**Apis mellifera A4, Apolipophorin-III-like protein**

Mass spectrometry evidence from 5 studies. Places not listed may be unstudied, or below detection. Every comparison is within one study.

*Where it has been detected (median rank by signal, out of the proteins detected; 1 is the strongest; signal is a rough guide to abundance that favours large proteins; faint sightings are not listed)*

  antenna: #40 of 380 (1 study)
  venom: #54 of 240 (2 studies, 24 to 84)
  whole body: #200 of 1700 (1 study)
  sperm: #1700 of 3400 (1 study)